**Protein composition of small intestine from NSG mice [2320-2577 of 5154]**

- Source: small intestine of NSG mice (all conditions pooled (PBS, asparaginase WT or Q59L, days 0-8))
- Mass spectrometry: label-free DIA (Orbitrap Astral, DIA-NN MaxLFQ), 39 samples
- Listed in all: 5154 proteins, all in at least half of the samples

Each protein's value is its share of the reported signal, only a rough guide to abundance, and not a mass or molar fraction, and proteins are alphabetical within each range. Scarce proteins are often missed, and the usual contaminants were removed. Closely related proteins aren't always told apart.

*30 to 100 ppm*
gene,description
Aamp,Angio-associated migratory cell protein
Acaca,Acetyl-CoA carboxylase 1
Acad8,"Isobutyryl-CoA dehydrogenase, mitochondrial"
Acat3,Acetyl-Coenzyme A acetyltransferase 3
Acbd5,Acyl-CoA-binding domain-containing protein 5
Acot11,Acyl-coenzyme A thioesterase 11
Acot9,"Acyl-coenzyme A thioesterase 9, mitochondrial"
Adprh,ADP-ribosylhydrolase ARH1
Ago1,Protein argonaute-1
Agpat4,1-acyl-sn-glycerol-3-phosphate acyltransferase delta
Aim2,Interferon-inducible protein AIM2
Akap9,A-kinase anchor protein 9
Akr1c12,Aldo-keto reductase a
Ampd2,AMP deaminase 2
Ank3,Ankyrin-3
Ap3d1,AP-3 complex subunit delta-1
Appl1,DCC-interacting protein 13-alpha
Aqr,RNA helicase aquarius
Arhgap5,Rho GTPase-activating protein 5
Arhgdib,Rho GDP-dissociation inhibitor 2
Ate1,Arginyl-tRNA--protein transferase 1
Atp6v1d,V-type proton ATPase subunit D
Atp8a1,Phospholipid-transporting ATPase IA
Atxn2,Ataxin-2
Bag1,BAG family molecular chaperone regulator 1
Bcas1,Breast carcinoma-amplified sequence 1 homolog
Bcs1l,Mitochondrial chaperone BCS1
Bod1l,Biorientation of chromosomes in cell division protein 1-like 1
Btnl1,Butyrophilin-like protein 1
Capn2,Calpain-2 catalytic subunit
Cask,Peripheral plasma membrane protein CASK
Ccdc22,Coiled-coil domain-containing protein 22
Ccdc6,Coiled-coil domain-containing protein 6
Ccdc93,Coiled-coil domain-containing protein 93
Cdc42ep4,Cdc42 effector protein 4
Cdc5l,Cell division cycle 5-like protein
Cdhr5,Cadherin-related family member 5
Cdk1,Cyclin-dependent kinase 1
Chlsn,Cholesin
Ckap5,Cytoskeleton-associated protein 5
Clpb,Mitochondrial disaggregase
Cnpy4,Protein canopy homolog 4
Cobll1,Cordon-bleu protein-like 1
Cog1,Conserved oligomeric Golgi complex subunit 1
Cog4,Conserved oligomeric Golgi complex subunit 4
Col3a1,Collagen alpha-1(III) chain
Cops5,COP9 signalosome complex subunit 5
Coq6,"Ubiquinone biosynthesis monooxygenase COQ6, mitochondrial"
Cox7a2,"Cytochrome c oxidase subunit 7A2, mitochondrial"
Cracd,Capping protein-inhibiting regulator of actin dynamics
Cryzl1,Quinone oxidoreductase-like protein 1
Csnk1d,Casein kinase I isoform delta
Cul1,Cullin-1
Cyc1,"Cytochrome c1, heme protein, mitochondrial"
Cyp2j6,Cytochrome P450 2J6
Cyrib,CYFIP-related Rac1 interactor B
Dis3,Exosome complex exonuclease RRP44
Dnajc13,DnaJ heat shock protein family (Hsp40) member C13
Dnajc8,DnaJ homolog subfamily C member 8
Dpp8,Dipeptidyl peptidase 8
Ears2,"Nondiscriminating glutamyl-tRNA synthetase EARS2, mitochondrial"
Ech1,"Delta(3,5)-Delta(2,4)-dienoyl-CoA isomerase, mitochondrial"
Ecpas,Proteasome adapter and scaffold protein ECM29
Eif3e,Eukaryotic translation initiation factor 3 subunit E
Eif3f,Eukaryotic translation initiation factor 3 subunit F
Elmo1,Engulfment and cell motility protein 1
Enpp4,Bis(5'-adenosyl)-triphosphatase enpp4
Entpd1,Ectonucleoside triphosphate diphosphohydrolase 1
Ephx1,Epoxide hydrolase 1
F2,Prothrombin
Fam162a,Protein FAM162A
Fam3a,Protein FAM3A
Fam98b,Protein FAM98B
Fbln5,Fibulin-5
Fhl1,Four and a half LIM domains protein 1
Fnbp1,Formin-binding protein 1
Fnta,Protein farnesyltransferase/geranylgeranyltransferase type-1 subunit alpha
Fut8,"Alpha-(1,6)-fucosyltransferase"
Gadd45gip1,Large ribosomal subunit protein mL64
Galnt6,Polypeptide N-acetylgalactosaminyltransferase 6
Gapvd1,GTPase-activating protein and VPS9 domain-containing protein 1
Gcg,Pro-glucagon
Gla,Alpha-galactosidase A
Golph3l,Golgi phosphoprotein 3-like
Gosr1,Golgi SNAP receptor complex member 1
Gpalpp1,GPALPP motifs-containing protein 1
Gsk3b,Glycogen synthase kinase-3 beta
Hebp1,Heme-binding protein 1
Hk2,Hexokinase-2
Hnrnpll,Heterogeneous nuclear ribonucleoprotein L-like
Hsbp1,Heat shock factor-binding protein 1
Hsd17b6,17-beta-hydroxysteroid dehydrogenase type 6
Hsd17b8,(3R)-3-hydroxyacyl-CoA dehydrogenase
Iap,Intestinal-type alkaline phosphatase
Igf2bp2,Insulin-like growth factor 2 mRNA-binding protein 2
Ipo7,Importin-7
Irgq,Immunity-related GTPase family Q protein
Itga3,Integrin alpha-3
Itm2b,Integral membrane protein 2B
Itsn2,Intersectin-2
Kdsr,3-ketodihydrosphingosine reductase
Kif1c,Kinesin-like protein KIF1C
Lemd2,LEM domain-containing protein 2
Limch1,LIM and calponin homology domains-containing protein 1
Lsm2,U6 snRNA-associated Sm-like protein LSm2
Lsm4,U6 snRNA-associated Sm-like protein LSm4
Luc7l3,Luc7-like protein 3
Man2b2,Epididymis-specific alpha-mannosidase
Map7,Ensconsin
Mapk9,Mitogen-activated protein kinase 9
Mapt,Microtubule-associated protein tau
Mcm5,DNA replication licensing factor MCM5
Mcm7,DNA replication licensing factor MCM7
Mcur1,Mitochondrial calcium uniporter regulator 1
Mfap1a/Mfap1b,Microfibrillar-associated protein 1A
Mfn1,Mitofusin-1
Micu1,"Calcium uptake protein 1, mitochondrial"
Mindy1,Ubiquitin carboxyl-terminal hydrolase MINDY-1
Mlkl,Mixed lineage kinase domain-like protein
Mmgt1,ER membrane protein complex subunit 5
Mms19,MMS19 nucleotide excision repair protein homolog
Mocs2,Molybdopterin synthase catalytic subunit
Mprip,Myosin phosphatase Rho-interacting protein
Mri1,Methylthioribose-1-phosphate isomerase
Mrpl19,Large ribosomal subunit protein bL19m
Mrpl37,Large ribosomal subunit protein mL37
Mrpl46,Large ribosomal subunit protein mL46
Mrps15,Small ribosomal subunit protein uS15m
Mrps34,Small ribosomal subunit protein mS34
Mtm1,Myotubularin
Mtnd5,NADH-ubiquinone oxidoreductase chain 5
Mvd,Diphosphomevalonate decarboxylase
Myef2,Myelin expression factor 2
Naa25,"N-alpha-acetyltransferase 25, NatB auxiliary subunit"
Nae1,NEDD8-activating enzyme E1 regulatory subunit
Naip1,Baculoviral IAP repeat-containing protein 1a
Naxd,ATP-dependent (S)-NAD(P)H-hydrate dehydratase
Nck2,Cytoplasmic protein NCK2
Ndrg1,Protein NDRG1
Ndufaf4,NADH dehydrogenase [ubiquinone] 1 alpha subcomplex assembly factor 4
Nhlrc2,NHL repeat-containing protein 2
Nmt2,Glycylpeptide N-tetradecanoyltransferase 2
Npl,N-acetylneuraminate lyase
Nudt9,"ADP-ribose pyrophosphatase, mitochondrial"
Nufip2,FMR1-interacting protein NUFIP2
Nup214,Nuclear pore complex protein Nup214
Nup43,Nucleoporin Nup43
Oas2,2'-5'-oligoadenylate synthase 2
Ormdl2,ORM1-like protein 2
Osbpl9,Oxysterol-binding protein-related protein 9
Pals1,Protein PALS1
Park7,Parkinson disease protein 7 homolog
Pde5a,"cGMP-specific 3',5'-cyclic phosphodiesterase"
Pdhx,"Pyruvate dehydrogenase protein X component, mitochondrial"
Pfkfb2,"6-phosphofructo-2-kinase/fructose-2,6-bisphosphatase 2"
Pfn2,Profilin-2
Pir,Pirin
Pkn2,Serine/threonine-protein kinase N2
Plekha7,Pleckstrin homology domain-containing family A member 7
Pm20d1,N-fatty-acyl-amino acid synthase/hydrolase PM20D1
Pnkp,Bifunctional polynucleotide phosphatase/kinase
Pofut2,GDP-fucose protein O-fucosyltransferase 2
Polr1c,DNA-directed RNA polymerases I and III subunit RPAC1
Polr2a,DNA-directed RNA polymerase II subunit RPB1
Pon2,Serum paraoxonase/arylesterase 2
Ppip5k2,Inositol hexakisphosphate and diphosphoinositol-pentakisphosphate kinase 2
Ppt2,Lysosomal thioesterase PPT2
Prap1,Proline-rich acidic protein 1
Prkaa1,5'-AMP-activated protein kinase catalytic subunit alpha-1
Psap,Prosaposin
Psd4,PH and SEC7 domain-containing protein 4
Psmb5,Proteasome subunit beta type-5
Psmc6,26S proteasome regulatory subunit 10B
Psph,Phosphoserine phosphatase
Ptbp3,Polypyrimidine tract-binding protein 3
Ptpn11,Tyrosine-protein phosphatase non-receptor type 11
Ptpn6,Tyrosine-protein phosphatase non-receptor type 6
Pum1,Pumilio homolog 1
Pym1,Partner of Y14 and mago
Qki,KH domain-containing RNA-binding protein QKI
Rab3d,Ras-related protein Rab-3D
Rab4a,Ras-related protein Rab-4A
Rabep2,Rab GTPase-binding effector protein 2
Ralb,Ras-related protein Ral-B
Rgs10,Regulator of G-protein signaling 10
Rhpn2,Rhophilin-2
Rnf214,RING finger protein 214
Rpe,Ribulose-phosphate 3-epimerase
Rpl11,Large ribosomal subunit protein uL5
Rpl14,Large ribosomal subunit protein eL14
Rpp30,Ribonuclease P protein subunit p30
Rrp9,U3 small nucleolar RNA-interacting protein 2
Rtf1,RNA polymerase-associated protein RTF1 homolog
Rtn4ip1,"NAD(P)H oxidoreductase RTN4IP1, mitochondrial"
Scrib,Protein scribble homolog
Sdf2,Stromal cell-derived factor 2
Sec23b,Protein transport protein Sec23B
Septin4,Septin-4
Septin6,Septin-6
Sf3a2,Splicing factor 3A subunit 2
Sfxn1,Sideroflexin-1
Sfxn3,Sideroflexin-3
Slc13a2,Solute carrier family 13 member 2
Slc38a10,Solute carrier family 38 member 10
Smarcb1,SWI/SNF-related matrix-associated actin-dependent regulator of chromatin subfamily B member 1
Smarce1,SWI/SNF-related matrix-associated actin-dependent regulator of chromatin subfamily E member 1
Smc2,Structural maintenance of chromosomes protein 2
Snap23,Synaptosomal-associated protein 23
Snf8,Vacuolar-sorting protein SNF8
Snrpc,U1 small nuclear ribonucleoprotein C
Snw1,SNW domain-containing protein 1
Spag7,Sperm-associated antigen 7
Spag9,C-Jun-amino-terminal kinase-interacting protein 4
Sparcl1,SPARC-like protein 1
Spats2l,SPATS2-like protein
Sptbn2,Spectrin beta chain
Srpra,Signal recognition particle receptor subunit alpha
Srsf11,Serine and arginine-rich splicing factor 11
Steap3,Metalloreductase STEAP3
Stim1,Stromal interaction molecule 1
Suclg1,"Succinate--CoA ligase [ADP/GDP-forming] subunit alpha, mitochondrial"
Syne1,Nesprin-1
Tacc2,Transforming acidic coiled-coil-containing protein 2
Taok3,Serine/threonine-protein kinase TAO3
Tcof1,Treacle protein
Thoc1,THO complex subunit 1
Thoc2,THO complex subunit 2
Thoc6,THO complex subunit 6 homolog
Tmed5,Transmembrane emp24 domain-containing protein 5
Tmem214,Transmembrane protein 214
Tmsb15b1,Thymosin beta
Tns3,Tensin-3
Tom1l1,TOM1-like protein 1
Tomm34,Mitochondrial import receptor subunit TOM34
Tor1aip1,Torsin-1A-interacting protein 1
Tppp,Tubulin polymerization-promoting protein
Trex1,Three-prime repair exonuclease 1
Trim25,E3 ubiquitin/ISG15 ligase TRIM25
Trip10,Cdc42-interacting protein 4
Trip11,Thyroid hormone receptor interactor 11
Trpm4,Transient receptor potential cation channel subfamily M member 4
U2surp,U2 snRNP-associated SURP motif-containing protein
Ubap2,Ubiquitin-associated protein 2
Ubl7,Ubiquitin-like protein 7
Ubr4,E3 ubiquitin-protein ligase UBR4
Unc45a,Protein unc-45 homolog A
Uqcc2,Ubiquinol-cytochrome c reductase complex assembly factor 2
Uqcc3,Ubiquinol-cytochrome-c reductase complex assembly factor 3
Vac14,Protein VAC14 homolog
Vps11,Vacuolar protein sorting-associated protein 11 homolog
Vps35l,VPS35 endosomal protein-sorting factor-like
Wbp11,WW domain-binding protein 11
Xab2,Pre-mRNA-splicing factor SYF1
Xrcc5,X-ray repair cross-complementing protein 5
Yy1,Transcriptional repressor protein YY1
Zc3h4,Zinc finger CCCH domain-containing protein 4
Znf512,Zinc finger protein 512
Znf638,Zinc finger protein 638